Proteome of cultured skin fibroblasts from people with Perrault syndrome type 3 (1 to 434 of 2609)

Primary skin fibroblasts from people with Perrault syndrome type 3 were grown in culture, and their whole-cell proteins were measured by label-free mass spectrometry. The syndrome combines ovarian insufficiency with early hearing loss and often neurological decline. It is caused by inactivating mutations in CLPP, which encodes a mitochondrial matrix peptidase that degrades substrates delivered by its partner ClpX.

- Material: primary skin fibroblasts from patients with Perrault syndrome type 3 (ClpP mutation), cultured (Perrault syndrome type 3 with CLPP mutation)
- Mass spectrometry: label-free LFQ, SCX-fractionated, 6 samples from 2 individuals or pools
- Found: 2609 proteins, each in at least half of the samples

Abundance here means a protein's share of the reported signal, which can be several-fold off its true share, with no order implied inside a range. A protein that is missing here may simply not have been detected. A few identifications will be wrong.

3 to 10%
- GAPDH

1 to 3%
- AHNAK
- ANXA5
- CFL1
- ENO1
- FLNA
- HSP90B1
- LDHA
- PDIA3
- PKM
- VIM

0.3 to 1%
- ACTN4
- ALDOA
- ANPEP
- ANXA1
- ANXA2/ANXA2P2
- ATP5F1A
- ATP5F1B
- CALM3/CALM2/CALM1
- CALR
- CAVIN1
- COL1A1
- CYB5R3
- DPYSL2
- EEF1A1/EEF1A1P5
- EEF1G
- EEF2
- EHD2
- FKBP9
- GANAB
- HNRNPK
- HSP90AA1
- HSP90AB1
- HSPA5
- HSPA6/HSPA7
- HSPA8
- LGALS1
- LGALS3
- MARCKS
- MYL6
- P4HB
- PFN1
- PGK1
- PLIN3
- PPIA
- PTMA
- RPN1
- RPS27A/UBA52/UBB/…
- RRBP1
- SERPINH1
- TAGLN
- TKT
- TUBB
- TXN
- UBA1

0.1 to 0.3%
- ACTBL2
- ADH5
- AKAP12
- ALDH9A1
- ANXA6
- ARCN1
- ARF4
- CALD1
- CALU
- CAP1
- CAPG
- CAPZA1
- CAV1
- CCT2
- CCT8
- CD44
- CKAP4
- CLIC1
- CLTC
- CNN2
- COL1A2
- COL3A1
- COL6A1
- COL6A2
- DBN1
- DDOST
- DHX16
- DLST
- DPYSL3
- DYNC1H1
- EEF1D
- EIF4A1
- FAM114A1
- FLNB
- FSCN1
- GDI2
- GLUD1/GLUD2
- GPI
- GSN
- HADHB
- HMGB1/HMGB1P1
- HNRNPD
- HSPA1B/HSPA1A
- HSPA9
- HSPB1
- HSPD1
- ITGB1
- KPNB1
- LAMP1
- LAMP2
- LDHB
- LMAN2
- LRP1
- MAP1B
- MAP4
- MATR3
- MSN
- MYH14
- MYH9
- MYOF
- NACA
- NCL
- NNMT
- PCBP1
- PDIA4
- PDIA6
- PGM3
- PGRMC2
- PHGDH
- PLEC
- PPIB
- PRDX1
- PRDX2
- PRDX3
- PRDX5
- PRUNE2
- PSMD11
- RAD23B
- RAN
- RCN1
- RNH1
- RPL19
- RPL22
- RPL29
- RPL3
- RPL4
- RPL5
- RPL6
- RPL7
- RPL8
- RPLP0/RPLP0P6
- RPLP2
- RPN2
- RPS14
- RPS3
- RPS4X
- RPS6
- RPS8
- RPSA
- SEC23A
- SEPTIN9
- SERPINB6
- STOM
- TLN1
- TPI1
- TUBB3
- TXNDC5
- UGDH
- VAT1
- VCP
- VDAC1
- WDR1
- YBX1
- YWHAE
- YWHAZ

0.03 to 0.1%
- AARS1
- ACAA2
- ACADVL
- ACAT1
- ACBD3
- ACLY
- ACTN1
- ACTR1A
- AGFG1
- AHCY
- AHNAK2
- AKR1B1
- ALDH18A1
- ALDH2
- ALDOC
- ANXA11
- ANXA4
- AP2A1
- AP2M1
- APMAP
- APRT
- ARHGDIA
- ARPC1B
- ARPC2
- ARPC5
- ASPH
- ASS1
- ATIC
- ATP1A1
- ATP2A2
- ATP2B4
- ATP5F1D
- ATP5PO
- ATP6V1A
- BASP1
- BSG
- C1QBP
- CAND1
- CANX
- CAPN1
- CAPN2
- CAPNS1
- CARS1
- CAT
- CAVIN3
- CBR3
- CCT3
- CCT4
- CCT5
- CCT6A
- CCT7
- CLIC4
- COL12A1
- COL6A3
- COLEC12
- COPA
- COPB1
- COPB2
- COPE
- COTL1
- CSRP1
- CTSD
- CTTN
- DARS1
- DCTN2
- DDAH1
- DDAH2
- DDB1
- DLD
- DYNC1I2
- EHD1
- EIF2S1
- EIF2S2
- EIF2S3/EIF2S3B
- EIF3A
- EIF3B
- EIF3C/EIF3CL
- EIF3D
- EIF4A2
- EIF4B
- EIF4H
- EIF5A/EIF5AL1
- EIF5B
- EIF6
- ELOC
- ENO2
- EPB41L2
- EPRS1
- ERLIN1
- ERLIN2
- ESYT1
- ESYT2
- ETFA
- ETFB
- FASN
- FERMT2
- FH
- FKBP10
- FN1
- FTH1
- G3BP1
- G6PD
- GAA
- GARS1
- GBE1
- GLS
- GORASP2
- GOT1
- GOT2
- GRHPR
- GSTO1
- HADHA
- HDLBP
- HNRNPA2B1
- HNRNPF
- HNRNPU
- HSD17B4
- HSPA2
- HSPA4
- HSPB7
- HYOU1
- IDH2
- IMMT
- IPO5
- IQGAP1
- ISG15
- ITGA11
- KARS1
- KCTD12
- KHSRP
- KIF5B
- KTN1
- LASP1
- LMAN1
- LMNA
- LRRC59
- MAP1A
- MAT2A
- MDH1
- MDH2
- MTDH
- MTHFD1
- MVP
- MYDGF
- MYH10
- MYLK
- MYO1B
- MYO1C
- NAGK
- NAMPT
- NIBAN2
- NPEPPS
- NPM1
- OXSR1
- P4HA1
- P4HA2
- PA2G4
- PABPC1
- PAK2
- PCBP2
- PCYOX1
- PDCD6IP
- PDLIM5
- PFKP
- PGD
- PHB2
- PLD3
- PLOD2
- PLS3
- PPP2R1A
- PRDX4
- PRKAR1A
- PRKCSH
- PRRC1
- PSAT1
- PSMA6
- PSMB6
- PSMC1
- PSMC4
- PSMD2
- PSMD4
- PTBP1
- PYCR1
- PYGB
- QARS1
- RAB2A
- RACK1
- RCN3
- RPL10
- RPL11
- RPL12
- RPL13
- RPL14
- RPL17
- RPL18
- RPL27A
- RPL28
- RPL35
- RPS11
- RPS16
- RPS18
- RPS19
- RPS20
- RPS23
- RPS25
- RPS7
- RPS9
- RTN4
- S100A10
- S100A13
- SEC31A
- SEPTIN11
- SERBP1
- SERPINE2
- SET/SETSIP
- SHFL
- SHMT2
- SLC16A3
- SLC25A6
- SLC3A2
- SLC7A5
- SND1
- SNX1
- SNX2
- SOD2
- SPTAN1
- SPTBN1
- SRM
- SSR1
- STAT1
- STRAP
- STT3A
- SUGT1
- SYNCRIP
- TALDO1
- TCP1
- TFG
- TMED10
- TMEM263
- TMEM43
- TMX3
- TNKS1BP1
- TPD52L2
- TWF1
- TXNRD1
- UFD1
- UGGT1
- UGP2
- USO1
- USP14
- USP5
- VAPA
- VARS1
- VCL
- VDAC2
- VPS26A
- VPS29
- VPS35
- XRCC5
- XRCC6
- YARS1
- YBX3
- YWHAQ
- ZYX

The most abundant proteins are glycolytic enzymes, annexins and cytoskeletal proteins such as vimentin and filamins, the usual make-up of cultured fibroblasts. Collagen I and its ER chaperone serpin H1 also rank high. The six samples are triplicate cultures from only two patients, so differences between these individuals can shape the profile.